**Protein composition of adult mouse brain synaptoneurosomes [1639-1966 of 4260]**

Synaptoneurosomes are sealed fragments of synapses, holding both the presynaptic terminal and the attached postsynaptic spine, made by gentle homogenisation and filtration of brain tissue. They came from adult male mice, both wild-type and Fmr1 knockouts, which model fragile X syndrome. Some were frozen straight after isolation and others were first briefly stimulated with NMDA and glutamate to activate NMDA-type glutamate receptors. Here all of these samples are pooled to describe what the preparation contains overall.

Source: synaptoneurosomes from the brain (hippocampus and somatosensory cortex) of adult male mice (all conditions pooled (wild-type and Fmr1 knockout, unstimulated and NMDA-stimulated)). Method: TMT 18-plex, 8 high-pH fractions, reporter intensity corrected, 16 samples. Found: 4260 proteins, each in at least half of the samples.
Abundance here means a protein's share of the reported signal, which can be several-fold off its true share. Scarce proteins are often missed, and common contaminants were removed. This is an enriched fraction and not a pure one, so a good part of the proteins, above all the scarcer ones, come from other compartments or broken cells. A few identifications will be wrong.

| gene name | name | abundance (ppm) | known location |
| --- | --- | --- | --- |
| Rpl27a | Large ribosomal subunit protein uL15 | 100 | cytoplasm |
| Fkbp8 | Peptidyl-prolyl cis-trans isomerase FKBP8 | 100 | mitochondrion |
| Rapgef4 | Rap guanine nucleotide exchange factor 4 | 100 | cytoplasm and membrane |
| Tenm4 | Teneurin-4 | 100 | cell membrane and cell projection |
| Coro2a | Coronin-2A | 100 |  |
| Dnajb2 | DnaJ homolog subfamily B member 2 | 100 | cytoplasm and nucleus |
| Robo2 | Roundabout homolog 2 | 100 | membrane |
| Setd7 | Histone-lysine N-methyltransferase SETD7 | 100 | nucleus and chromosome |
| Ociad1 | OCIA domain-containing protein 1 | 100 | endosome |
| Ap1g1 | AP-1 complex subunit gamma-1 | 100 | Golgi and cytoplasmic vesicle |
| Nop56 | Nucleolar protein 56 | 100 | nucleus and nucleolus |
| Arhgap44 | Rho GTPase-activating protein 44 | 100 | cell projection and dendritic spine |
| Adcy5 | Adenylate cyclase type 5 | 100 | cell membrane and cell projection |
| Megf9 | Multiple epidermal growth factor-like domains protein 9 | 100 | membrane |
| Rab33b | Ras-related protein Rab-33B | 100 | Golgi and preautophagosomal structure membrane |
| Uba5 | Ubiquitin-like modifier-activating enzyme 5 | 100 | cytoplasm and nucleus |
| Agrn | Agrin | 100 | synapse and cell membrane |
| Gldc | Glycine dehydrogenase (decarboxylating), mitochondrial | 100 | mitochondrion |
| Rtcb | RNA-splicing ligase RtcB homolog | 100 | nucleus and cytoplasm |
| Ube2l3 | Ubiquitin-conjugating enzyme E2 L3 | 100 | nucleus and cytoplasm |
| Nck2 | Cytoplasmic protein NCK2 | 99 | cytoplasm and endoplasmic reticulum |
| Iscu | Iron-sulfur cluster assembly enzyme ISCU | 99 | mitochondrion |
| Kcnip4 | Kv channel-interacting protein 4 | 99 | cell membrane and cytoplasm |
| Mcts1 | Malignant T-cell-amplified sequence 1 | 99 | cytoplasm |
| Tenm2 | Teneurin-2 | 99 | cell membrane and presynaptic cell membrane |
| Sdr39u1 | Epimerase family protein SDR39U1 | 99 |  |
| Vps51 | Vacuolar protein sorting-associated protein 51 homolog | 99 | Golgi and recycling endosome |
| Tbca | Tubulin-specific chaperone A | 99 | cytoplasm and cytoskeleton |
| Prrt1 | Proline-rich transmembrane protein 1 | 99 | cell membrane and synapse |
| Adgrb3 | Adhesion G protein-coupled receptor B3 | 99 | cell membrane |
| Oscp1 | Protein OSCP1 | 98 | basal cell membrane |
| Strn | Striatin | 98 | cytoplasm and membrane |
| Gsto1 | Glutathione S-transferase omega-1 | 98 | cytoplasm and cytosol |
| Cyth2 | Cytohesin-2 | 98 | cell membrane and cytoplasm |
| Fkbp2 | Peptidyl-prolyl cis-trans isomerase FKBP2 | 98 | endoplasmic reticulum |
| G6pdx | Glucose-6-phosphate 1-dehydrogenase X | 98 | cytoplasm and cytosol |
| Acp1 | Low molecular weight phosphotyrosine protein phosphatase | 98 | cytoplasm |
| Txndc5 | Thioredoxin domain-containing protein 5 | 98 | endoplasmic reticulum |
| Tst | Thiosulfate sulfurtransferase | 98 | mitochondrion |
| Rack1 | Small ribosomal subunit protein RACK1 | 98 | cell membrane and cytoplasm |
| Lrrc59 | Leucine-rich repeat-containing protein 59 | 98 | microsome membrane and endoplasmic reticulum |
| Gclc | Glutamate--cysteine ligase catalytic subunit | 97 |  |
| Eif4g1 | Eukaryotic translation initiation factor 4 gamma 1 | 97 | cytoplasm and nucleus |
| Ergic1 | Endoplasmic reticulum-Golgi intermediate compartment protein 1 | 97 | endoplasmic reticulum and Golgi |
| Tra2b | Transformer-2 protein homolog beta | 97 | nucleus |
| Lpcat1 | Lysophosphatidylcholine acyltransferase 1 | 97 | endoplasmic reticulum and Golgi |
| Slc4a1 | Band 3 anion transport protein | 97 | cell membrane and basolateral cell membrane |
| Cisd3 | CDGSH iron-sulfur domain-containing protein 3, mitochondrial | 97 | mitochondrion |
| Cbarp | Voltage-dependent calcium channel beta subunit-associated regulatory protein | 97 | cytoplasmic vesicle and secretory vesicle |
| Pde4b | Phosphodiesterase | 97 |  |
| Elmo2 | Engulfment and cell motility protein 2 | 96 | cytoplasm and cytosol |
| Rpl13a | Large ribosomal subunit protein uL13 | 96 | cytoplasm |
| Slmap | Sarcolemmal membrane-associated protein | 96 | cell membrane and sarcolemma |
| Mras | Ras-related protein M-Ras | 96 | cell membrane |
| Stx7 | Syntaxin-7 | 96 | early endosome membrane |
| Padi2 | Protein-arginine deiminase type-2 | 96 | cytoplasm |
| Psip1 | PC4 and SFRS1-interacting protein | 96 | nucleus |
| Nop58 | Nucleolar protein 58 | 96 | nucleus and nucleolus |
| Snx30 | Sorting nexin-30 | 95 | early endosome membrane |
| Rasa3 | Ras GTPase-activating protein 3 | 95 |  |
| Nln | Neurolysin, mitochondrial | 95 | mitochondrion and cytoplasm |
| U2af2 | Splicing factor U2AF 65 kDa subunit | 95 | nucleus |
| Ephb2 | Ephrin type-B receptor 2 | 95 | cell membrane and cell projection |
| Lmtk3 | Serine/threonine-protein kinase LMTK3 | 95 | membrane and cell projection |
| Adam10 | Disintegrin and metalloproteinase domain-containing protein 10 | 95 | cell membrane and Golgi |
| Pitpnm2 | Membrane-associated phosphatidylinositol transfer protein 2 | 95 | endomembrane system and cytoplasm |
| Nherf2 | Na(+)/H(+) exchange regulatory cofactor NHE-RF2 | 94 | endomembrane system and nucleus |
| Wfs1 | Wolframin | 94 | endoplasmic reticulum and cytoplasmic vesicle |
| Atrn | Attractin | 94 | cell membrane |
| Lgalsl | Galectin-related protein | 94 |  |
| Fus | RNA-binding protein FUS | 94 | nucleus |
| Dtna | Dystrobrevin alpha | 94 | cytoplasm and synapse |
| Bckdha | 2-oxoisovalerate dehydrogenase subunit alpha, mitochondrial | 94 | mitochondrion |
| Slc38a3 | Sodium-coupled neutral amino acid transporter 3 | 94 | cell membrane and basolateral cell membrane |
| Clvs1 | Clavesin-1 | 94 | Golgi and early endosome membrane |
| Fsaf1 | 40S small subunit processome assembly factor 1 | 93 | chromosome and nucleus |
| Slc27a1 | Long-chain fatty acid transport protein 1 | 93 | cell membrane and mitochondrion |
| Nampt | Nicotinamide phosphoribosyltransferase | 93 | nucleus and cytoplasm |
| Ahnak | AHNAK nucleoprotein | 93 |  |
| Rheb | GTP-binding protein Rheb | 93 | endomembrane system and lysosome |
| Rrbp1 | Ribosome-binding protein 1 | 93 | endoplasmic reticulum |
| Rabggta | Geranylgeranyl transferase type-2 subunit alpha | 93 |  |
| Mtx2 | Metaxin-2 | 93 | mitochondrion |
| Pgp | Glycerol-3-phosphate phosphatase | 93 |  |
| Purb | Transcriptional regulator protein Pur-beta | 93 | nucleus |
| Camsap3 | Calmodulin-regulated spectrin-associated protein 3 | 93 | cytoplasm and cytoskeleton |
| Ndufaf2 | NADH dehydrogenase [ubiquinone] 1 alpha subcomplex assembly factor 2 | 93 | mitochondrion |
| Me2 | NAD-dependent malic enzyme, mitochondrial | 93 | mitochondrion |
| Ralb | Ras-related protein Ral-B | 93 | cell membrane and midbody |
| Bcl2l13 | Bcl-2-like protein 13 | 92 | mitochondrion |
| Pnpt1 | Polyribonucleotide nucleotidyltransferase 1, mitochondrial | 92 | cytoplasm and mitochondrion |
| Egfr | Epidermal growth factor receptor | 92 | cell membrane and endoplasmic reticulum |
| Ppif | Peptidyl-prolyl cis-trans isomerase F, mitochondrial | 92 | mitochondrion |
| Prkaa2 | 5'-AMP-activated protein kinase catalytic subunit alpha-2 | 92 | cytoplasm and nucleus |
| Prpf8 | Pre-mRNA-processing-splicing factor 8 | 92 | nucleus |
| Cryz | Quinone oxidoreductase | 92 | cytoplasm |
| Ruvbl2 | RuvB-like 2 | 92 | nucleus and nucleoplasm |
| Nol3 | Nucleolar protein 3 | 92 | cytoplasm and mitochondrion |
| Aip | AH receptor-interacting protein | 92 | cytoplasm |
| Prex1 | Phosphatidylinositol 3,4,5-trisphosphate-dependent Rac exchanger 1 protein | 91 | cytoplasm and cytosol |
| Psmd14 | 26S proteasome non-ATPase regulatory subunit 14 | 91 |  |
| Cdh10 | Cadherin-10 | 91 | cell membrane |
| Clstn1 | Calsyntenin-1 | 91 | postsynaptic cell membrane and endoplasmic reticulum |
| Lrrc47 | Leucine-rich repeat-containing protein 47 | 91 |  |
| Necab2 | N-terminal EF-hand calcium-binding protein 2 | 91 | cytoplasm and cell projection |
| Usp7 | Ubiquitin carboxyl-terminal hydrolase 7 | 91 | nucleus and cytoplasm |
| Nit1 | Deaminated glutathione amidase | 91 | mitochondrion and cytoplasm |
| Rcn2 | Reticulocalbin-2 | 91 | endoplasmic reticulum |
| Scyl1 | N-terminal kinase-like protein | 91 | cytoplasm and cytoskeleton |
| Capns1 | Calpain small subunit 1 | 91 | cytoplasm and cell membrane |
| Cacnb1 | Voltage-dependent L-type calcium channel subunit beta-1 | 91 | cell membrane and sarcolemma |
| Gstz1 | Maleylacetoacetate isomerase | 91 | cytoplasm |
| Q8C3W1 | Uncharacterized protein C1orf198 homolog | 91 | cytoplasm |
| Tmem9b | Transmembrane protein 9B | 91 | lysosome and early endosome membrane |
| Hectd4 | HECT domain E3 ubiquitin protein ligase 4 | 90 |  |
| Fam162a | Protein FAM162A | 90 | mitochondrion |
| Mesd | LRP chaperone MESD | 90 | endoplasmic reticulum |
| Pcbp2 | Poly(rC)-binding protein 2 | 90 | nucleus and cytoplasm |
| Tax1bp1 | Tax1-binding protein 1 homolog | 90 | cytoplasm and mitochondrion |
| Ndufaf4 | NADH dehydrogenase [ubiquinone] 1 alpha subcomplex assembly factor 4 | 90 | mitochondrion and membrane |
| Aqp4 | Aquaporin-4 | 90 | cell membrane and basolateral cell membrane |
| Ndel1 | Nuclear distribution protein nudE-like 1 | 90 | cytoplasm and cytoskeleton |
| Hsdl1 | Inactive hydroxysteroid dehydrogenase-like protein 1 | 90 | mitochondrion |
| Snrpd2 | Small nuclear ribonucleoprotein Sm D2 | 89 | cytoplasm and cytosol |
| Ddi2 | Protein DDI1 homolog 2 | 89 | cytoplasm and cytosol |
| Cul4a | Cullin-4A | 89 |  |
| Plppr3 | Phospholipid phosphatase-related protein type 3 | 89 | membrane |
| Gapvd1 | GTPase-activating protein and VPS9 domain-containing protein 1 | 89 | membrane and endosome |
| Kiaa1671 | Uncharacterized protein KIAA1671 | 89 |  |
| Dnajb6 | DnaJ homolog subfamily B member 6 | 89 | cytoplasm and perinuclear region |
| Bpgm | Bisphosphoglycerate mutase | 89 |  |
| Mpi | Mannose-6-phosphate isomerase | 89 | cytoplasm |
| Rgs7bp | Regulator of G-protein signaling 7-binding protein | 89 | nucleus and cytoplasm |
| Fxyd6 | FXYD domain-containing ion transport regulator 6 | 89 | cell membrane |
| Spock2 | Testican-2 | 88 | secreted and extracellular space |
| Wnk1 | Serine/threonine-protein kinase WNK1 | 88 | cytoplasm and nucleus |
| Dnajb11 | DnaJ homolog subfamily B member 11 | 88 | endoplasmic reticulum |
| Stk24 | Serine/threonine-protein kinase 24 | 88 | cytoplasm and nucleus |
| Camk1 | Calcium/calmodulin-dependent protein kinase type 1 | 88 | cytoplasm and nucleus |
| Acox1 | Peroxisomal acyl-coenzyme A oxidase 1 | 88 | peroxisome |
| Kbtbd11 | Kelch repeat and BTB domain-containing protein 11 | 88 |  |
| Slc7a14 | Solute carrier family 7 member 14 | 88 | lysosome |
| Rpl31 | Large ribosomal subunit protein eL31 | 88 | cytoplasm |
| Cdk14 | Cyclin-dependent kinase 14 | 88 | cell membrane and cytoplasm |
| Dnpep | Aspartyl aminopeptidase | 88 | cytoplasm |
| Cab39 | Calcium-binding protein 39 | 88 | cytoplasm |
| Arhgap23 | Rho GTPase-activating protein 23 | 88 |  |
| Cstb | Cystatin-B | 88 | cytoplasm |
| Erp29 | Endoplasmic reticulum resident protein 29 | 88 | endoplasmic reticulum and melanosome |
| Dhrs7 | Dehydrogenase/reductase SDR family member 7 | 88 | endoplasmic reticulum |
| Tjp2 | Tight junction protein 2 | 88 | cell junction and adherens junction |
| Map2k2 | Dual specificity mitogen-activated protein kinase kinase 2 | 88 | cytoplasm and membrane |
| Sdhc | Succinate dehydrogenase cytochrome b560 subunit, mitochondrial | 88 | mitochondrion |
| Opa3 | Optic atrophy 3 protein homolog | 87 | mitochondrion |
| Apool | MICOS complex subunit Mic27 | 87 | mitochondrion |
| Pmpca | Mitochondrial-processing peptidase subunit alpha | 87 | mitochondrion |
| Flii | Protein flightless-1 homolog | 87 | nucleus and cytoplasm |
| Arhgef12 | Rho guanine nucleotide exchange factor 12 | 87 | cytoplasm and membrane |
| Hcn1 | Potassium/sodium hyperpolarization-activated cyclic nucleotide-gated channel 1 | 87 | cell membrane |
| Nt5c2 | Cytosolic purine 5'-nucleotidase | 87 | cytoplasm and cytosol |
| Bag6 | Large proline-rich protein BAG6 | 86 | cytoplasm and cytosol |
| Mapk10 | Mitogen-activated protein kinase 10 | 86 | cytoplasm and membrane |
| Babam2 | BRISC and BRCA1-A complex member 2 | 86 | cytoplasm and nucleus |
| Tfam | Transcription factor A, mitochondrial | 86 | mitochondrion and nucleus |
| Chgb | Secretogranin-1 | 86 | secreted |
| Twf1 | Twinfilin-1 | 86 | cytoplasm and cytoskeleton |
| Dgkg | Diacylglycerol kinase gamma | 86 | membrane and cytoplasm |
| Sdcbp | Syntenin-1 | 86 | cell junction and focal adhesion |
| Tbcb | Tubulin-folding cofactor B | 86 | cytoplasm and cytoskeleton |
| Pnpla8 | Calcium-independent phospholipase A2-gamma | 86 | endoplasmic reticulum and mitochondrion |
| Cyb5a | Cytochrome b5 | 86 | endoplasmic reticulum and microsome membrane |
| Wnk2 | Serine/threonine-protein kinase WNK2 | 85 | cytoplasm and cell membrane |
| Acsl3 | Fatty acid CoA ligase Acsl3 | 85 | mitochondrion and peroxisome |
| Rpl9 | Large ribosomal subunit protein uL6 | 85 | cytoplasm |
| Emd | Emerin | 85 | nucleus |
| Pycr2 | Pyrroline-5-carboxylate reductase 2 | 85 | cytoplasm and mitochondrion |
| Pcdh9 | Protocadherin 9 | 85 |  |
| Pcdhgb6 | Protocadherin gamma B6 | 85 |  |
| Slc25a46 | Mitochondrial outer membrane protein SLC25A46 | 84 | mitochondrion |
| Akap7 | A-kinase anchor protein 7 isoform alpha | 84 | lateral cell membrane |
| Txn2 | Thioredoxin, mitochondrial | 84 | mitochondrion |
| Fnbp1 | Formin-binding protein 1 | 84 | cytoplasm and cytoskeleton |
| Lrrc57 | Leucine-rich repeat-containing protein 57 | 84 | membrane |
| Vwa8 | von Willebrand factor A domain-containing protein 8 | 84 | mitochondrion |
| Tubb6 | Tubulin beta-6 chain | 84 | cytoplasm and cytoskeleton |
| Mecr | Enoyl-[acyl-carrier-protein] reductase, mitochondrial | 83 | mitochondrion |
| Grk2 | Beta-adrenergic receptor kinase 1 | 83 | cytoplasm and cell membrane |
| Appl2 | DCC-interacting protein 13-beta | 83 | early endosome membrane and nucleus |
| Camkk1 | Calcium/calmodulin-dependent protein kinase kinase 1 | 83 | cytoplasm and nucleus |
| Sarm1 | NAD(+) hydrolase SARM1 | 83 | cytoplasm and cell projection |
| Crip2 | Cysteine-rich protein 2 | 83 |  |
| Ddx1 | ATP-dependent RNA helicase DDX1 | 83 | nucleus and cytoplasm |
| Cnbp | CCHC-type zinc finger nucleic acid binding protein | 83 | nucleus and cytoplasm |
| Strn3 | Striatin-3 | 83 | cytoplasm and membrane |
| Acaa1a/Acaa1b | 3-ketoacyl-CoA thiolase A, peroxisomal | 83 | peroxisome |
| Pdia6 | Protein disulfide-isomerase A6 | 83 | endoplasmic reticulum and cell membrane |
| Pgrmc2 | Membrane-associated progesterone receptor component 2 | 83 | membrane and nucleus |
| Mpp1 | 55 kDa erythrocyte membrane protein | 83 | cell membrane and cell projection |
| Bcr | Breakpoint cluster region protein | 83 | postsynaptic density and cell projection |
| Rplp0 | Large ribosomal subunit protein uL10 | 83 | nucleus and cytoplasm |
| Ero1a | ERO1-like protein alpha | 83 | endoplasmic reticulum and Golgi |
| Lrrfip2 | Leucine-rich repeat flightless-interacting protein 2 | 83 |  |
| Rgs14 | Regulator of G-protein signaling 14 | 83 | nucleus and pml body |
| Aldh1a1/Aldh1a7 | Aldehyde dehydrogenase 1A1 | 82 | cytoplasm and cytosol |
| Hook3 | Protein Hook homolog 3 | 82 | cytoplasm and cytoskeleton |
| Cox7a2l | Cytochrome c oxidase subunit 7A2-like, mitochondrial | 82 | mitochondrion |
| Ube2z | Ubiquitin-conjugating enzyme E2 Z | 82 | cytoplasm and nucleus |
| Vps26a | Vacuolar protein sorting-associated protein 26A | 82 | cytoplasm and endosome membrane |
| Anxa2 | Annexin A2 | 82 | secreted and extracellular space |
| Guk1 | Guanylate kinase | 82 | photoreceptor inner segment and cytoplasm |
| Slc2a13 | Proton myo-inositol cotransporter | 82 | cell membrane |
| Tsn | Translin | 82 | cytoplasm and nucleus |
| Clasp1 | CLIP-associating protein 1 | 82 |  |
| Eif2s1 | Eukaryotic translation initiation factor 2 subunit 1 | 82 | cytoplasm and stress granule |
| Glyr1 | Cytokine-like nuclear factor N-PAC | 81 | nucleus and chromosome |
| Map2k6 | Dual specificity mitogen-activated protein kinase kinase 6 | 81 | nucleus and cytoplasm |
| Q91V76 | Ester hydrolase C11orf54 homolog | 81 | nucleus and cytoplasm |
| Them4 | Acyl-coenzyme A thioesterase THEM4 | 81 | cell membrane and cell projection |
| Xpo1 | Exportin-1 | 81 | cytoplasm and nucleus |
| G3bp2 | Ras GTPase-activating protein-binding protein 2 | 81 | cytoplasm and stress granule |
| Prkar1a | cAMP-dependent protein kinase type I-alpha regulatory subunit | 81 | cell membrane |
| Prkcsh | Glucosidase 2 subunit beta | 81 | endoplasmic reticulum |
| Psmb5 | Proteasome subunit beta type-5 | 81 | cytoplasm and nucleus |
| Clec2l | C-type lectin domain family 2 member L | 81 | membrane |
| Ranbp2 | E3 SUMO-protein ligase RanBP2 | 81 | nucleus and nuclear pore complex |
| Pisd | Phosphatidylserine decarboxylase proenzyme, mitochondrial | 81 | mitochondrion and cytoplasm |
| Slc44a2 | Choline transporter-like protein 2 | 81 | cell membrane and mitochondrion |
| Snx27 | Sorting nexin-27 | 81 | early endosome membrane and cytoplasm |
| Lzts3 | Leucine zipper putative tumor suppressor 3 | 81 | synapse and postsynaptic density |
| Csde1 | Cold shock domain-containing protein E1 | 81 | cytoplasm and stress granule |
| Eftud2 | 116 kDa U5 small nuclear ribonucleoprotein component | 81 | nucleus |
| Aifm3 | Apoptosis-inducing factor 3 | 81 | mitochondrion |
| Armc1 | Armadillo repeat-containing protein 1 | 80 | cytoplasm and mitochondrion |
| Ccdc177 | Coiled-coil domain-containing protein 177 | 80 |  |
| Galk1 | Galactokinase | 80 |  |
| Strip1 | Striatin-interacting protein 1 | 80 | cytoplasm |
| Mpc1 | Mitochondrial pyruvate carrier 1 | 80 | mitochondrion |
| Arfip2 | Arfaptin-2 | 80 | Golgi |
| Ehbp1 | EH domain-binding protein 1 | 80 | cytoplasm and membrane |
| Syt17 | Synaptotagmin-17 | 80 | membrane |
| Sco2 | Protein SCO2 homolog, mitochondrial | 80 | mitochondrion |
| Them6 | Protein THEM6 | 80 | secreted |
| Hpcal1 | Hippocalcin-like protein 1 | 80 | membrane |
| Tln1 | Talin-1 | 80 | cell projection and ruffle membrane |
| Ddx3x/D1Pas1 | ATP-dependent RNA helicase DDX3X | 80 | cell membrane and nucleus |
| Mycbp2 | E3 ubiquitin-protein ligase MYCBP2 | 79 | nucleus and cell projection |
| Faah | Fatty-acid amide hydrolase 1 | 79 | endoplasmic reticulum and Golgi |
| Wdr20 | WD repeat-containing protein 20 | 79 |  |
| Btbd17 | BTB/POZ domain-containing protein 17 | 79 | secreted |
| Eipr1 | EARP and GARP complex-interacting protein 1 | 79 | Golgi |
| Necab1 | N-terminal EF-hand calcium-binding protein 1 | 79 | cytoplasm |
| Cbr4 | 3-oxoacyl-[acyl-carrier-protein] reductase | 79 | mitochondrion |
| Bcl2l1 | Bcl-2-like protein 1 | 79 | mitochondrion and nucleus |
| Slc39a12 | Zinc transporter ZIP12 | 79 | membrane |
| Vps28 | Vacuolar protein sorting-associated protein 28 homolog | 79 | cell membrane and late endosome membrane |
| Tmem132b | Transmembrane protein 132B | 79 |  |
| Rps5 | Small ribosomal subunit protein uS7 | 79 | cytoplasm and nucleus |
| Fyn | Tyrosine-protein kinase Fyn | 79 | cytoplasm and nucleus |
| Pde1a | Dual specificity calcium/calmodulin-dependent 3',5'-cyclic nucleotide phosphodiesterase 1A | 78 | cell projection and cilium |
| Osbp | Oxysterol-binding protein 1 | 78 | cytoplasm and cytosol |
| H2az2/H2az1 | Histone H2A.V | 78 | nucleus and chromosome |
| Pcdhgc5 | Protocadherin gamma-C5 | 78 |  |
| Rab5a | Ras-related protein Rab-5A | 78 | cell membrane and early endosome membrane |
| Xpnpep1 | Xaa-Pro aminopeptidase 1 | 78 | cytoplasm and cytosol |
| Magi1 | Membrane-associated guanylate kinase, WW and PDZ domain-containing protein 1 | 78 | cytoplasm and cell membrane |
| Gars1 | Glycine--tRNA ligase | 78 | cytoplasm and mitochondrion |
| Cdkl5 | Cyclin-dependent kinase-like 5 | 78 | nucleus and cytoplasm |
| Vars1 | Valine--tRNA ligase | 78 |  |
| Snu13 | NHP2-like protein 1 | 78 | nucleus and nucleolus |
| Stoml2 | Stomatin-like protein 2, mitochondrial | 78 | cell membrane and mitochondrion |
| Cdv3 | Protein CDV3 | 78 | cytoplasm |
| Opalin | Opalin | 78 | cell membrane |
| Sgsm1 | Small G protein signaling modulator 1 | 78 | Golgi and cytoplasm |
| Dync1i1 | Cytoplasmic dynein 1 intermediate chain 1 | 78 | cytoplasm and chromosome |
| Slc7a11 | Cystine/glutamate transporter | 77 | cell membrane and cell projection |
| Arf4 | ADP-ribosylation factor 4 | 77 | Golgi and membrane |
| Nipsnap3b | Protein NipSnap homolog 3B | 77 | cytoplasm and cytosol |
| Cep170 | Centrosomal protein of 170 kDa | 77 | cytoplasm and cytoskeleton |
| Bpnt1 | 3'(2'),5'-bisphosphate nucleotidase 1 | 77 |  |
| Abhd16a | Phosphatidylserine lipase ABHD16A | 77 | membrane |
| Syn3 | Synapsin-3 | 77 | cytoplasmic vesicle and secretory vesicle |
| Agpat4 | 1-acyl-sn-glycerol-3-phosphate acyltransferase delta | 77 | endoplasmic reticulum |
| Numa1 | Nuclear mitotic apparatus protein 1 | 77 | nucleus and nucleoplasm |
| Pdgfrb | Platelet-derived growth factor receptor beta | 77 | cell membrane and cytoplasmic vesicle |
| Cars1 | Cysteine--tRNA ligase, cytoplasmic | 77 | cytoplasm |
| Ak2 | Adenylate kinase 2, mitochondrial | 77 | mitochondrion |
| Nyap2 | Neuronal tyrosine-phosphorylated phosphoinositide-3-kinase adapter 2 | 77 |  |
| Gpt | Alanine aminotransferase 1 | 76 | cytoplasm |
| Rpsa | Small ribosomal subunit protein uS2 | 76 | cell membrane and cytoplasm |
| Ppp2r5c | Serine/threonine-protein phosphatase 2A 56 kDa regulatory subunit gamma isoform | 76 | nucleus and chromosome |
| Camk4 | Calcium/calmodulin-dependent protein kinase type IV | 76 | cytoplasm and nucleus |
| Kit | Mast/stem cell growth factor receptor Kit | 76 | cell membrane and cytoplasm |
| Rab4b | Ras-related protein Rab-4B | 76 | cell membrane and early endosome membrane |
| Trappc10 | Trafficking protein particle complex subunit 10 | 76 | Golgi |
| Chmp1a | Charged multivesicular body protein 1a | 76 | cytoplasm and endosome membrane |
| Sms | Spermine synthase | 76 |  |
| Tsc22d1 | TSC22 domain family protein 1 | 76 | cytoplasm and nucleus |
| Vps45 | Vacuolar protein sorting-associated protein 45 | 76 | Golgi and endosome membrane |
| Nme1 | Nucleoside diphosphate kinase A | 76 | cytoplasm and nucleus |
| Ca4 | Carbonic anhydrase 4 | 76 | cell membrane |
| Ptprg | Receptor-type tyrosine-protein phosphatase gamma | 75 | membrane |
| Scrn3 | Secernin-3 | 75 |  |
| Slc16a1 | Monocarboxylate transporter 1 | 75 | cell membrane and basolateral cell membrane |
| Kcna1 | Potassium voltage-gated channel subfamily A member 1 | 75 | cell membrane and cell projection |
| Scg5 | Neuroendocrine protein 7B2 | 75 | secreted |
| Gmds | GDP-mannose 4,6 dehydratase | 75 |  |
| Dtx3 | Probable E3 ubiquitin-protein ligase DTX3 | 75 | cytoplasm |
| Cntfr | Ciliary neurotrophic factor receptor subunit alpha | 75 | cell membrane |
| Dag1 | Dystroglycan 1 | 75 | secreted and extracellular space |
| Arhgap5 | Rho GTPase-activating protein 5 | 75 | cytoplasm and cell membrane |
| Ildr2 | Immunoglobulin-like domain-containing receptor 2 | 75 | endoplasmic reticulum and cell junction |
| Gabrb1 | Gamma-aminobutyric acid receptor subunit beta-1 | 75 | postsynaptic cell membrane and cell membrane |
| Ptk2 | Focal adhesion kinase 1 | 75 | cell junction and focal adhesion |
| Faf2 | FAS-associated factor 2 | 75 | cytoplasm and lipid droplet |
| Hacd3 | Very-long-chain (3R)-3-hydroxyacyl-CoA dehydratase 3 | 75 | endoplasmic reticulum |
| Pick1 | PRKCA-binding protein | 75 | cytoplasm and perinuclear region |
| Rras2 | Ras-related protein R-Ras2 | 74 | cell membrane and Golgi |
| Rab11fip5 | Rab11 family-interacting protein 5 | 74 | cytoplasm and recycling endosome membrane |
| Pdcd5 | Programmed cell death protein 5 | 74 |  |
| Isoc2a | Isochorismatase domain-containing protein 2A | 74 | cytoplasm and nucleus |
| Tomm20 | Mitochondrial import receptor subunit TOM20 homolog | 74 | mitochondrion |
| Nadk2 | NAD kinase 2, mitochondrial | 74 | mitochondrion |
| Vcam1 | Vascular cell adhesion protein 1 | 74 | cell membrane and secreted |
| Stk32c | Serine/threonine-protein kinase 32C | 74 |  |
| Mast1 | Microtubule-associated serine/threonine-protein kinase 1 | 74 | cell membrane and cytoplasm |
| Gga3 | ADP-ribosylation factor-binding protein GGA3 | 74 | Golgi and endosome membrane |
| Dcun1d1 | DCN1-like protein 1 | 73 | nucleus and cytoplasm |
| Lmtk2 | Serine/threonine-protein kinase LMTK2 | 73 | membrane |